== Homo sapiens Semaphorin-6C (SEMA6C) ==

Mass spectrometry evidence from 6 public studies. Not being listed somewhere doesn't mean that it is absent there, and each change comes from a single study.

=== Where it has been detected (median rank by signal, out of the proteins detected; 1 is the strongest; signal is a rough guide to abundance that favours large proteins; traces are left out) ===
- midbrain organoids	rank 3800 of 6300 (1 study)
- SH-SY5Y cells	rank 4700 of 7000 (1 study)
- COR-L24 cells	rank 5500 of 8500 (1 study)

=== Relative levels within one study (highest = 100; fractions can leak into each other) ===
- Kasumi-9 cells 100, RCH-ACV cells 82, NALM-6 cells 79, SUP-B15 cells 70, down to MOLT-17 cells 11

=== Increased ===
- day 4 vs day 0 of neuronal differentiation [H9 human embryonic stem cells differentiating into induced neurons by NGN2 induction]: 1.3× (n=2)
- day 6 vs day 0 of neuronal differentiation [H9 human embryonic stem cells differentiating into induced neurons by NGN2 induction]: 1.9× (n=2)
- day 8 vs day 0 of neuronal differentiation [H9 human embryonic stem cells differentiating into induced neurons by NGN2 induction]: 2.2× (n=2)
- day 10 vs day 0 of neuronal differentiation [H9 human embryonic stem cells differentiating into induced neurons by NGN2 induction]: 2.2× (n=2)
- day 12 vs day 0 of neuronal differentiation [H9 human embryonic stem cells differentiating into induced neurons by NGN2 induction]: 2.2× (n=2)
- day 9 of differentiation vs day 0 iPSCs [human Ff-I01 iPSCs differentiated into hepatocyte-like cells in 2D culture]: 3× (n=3)
- day 11 of differentiation vs day 0 iPSCs [human Ff-I01 iPSCs differentiated into hepatocyte-like cells in 2D culture]: 4.5× (n=3)
- day 13 of differentiation vs day 0 iPSCs [human Ff-I01 iPSCs differentiated into hepatocyte-like cells in 2D culture]: 5× (n=3)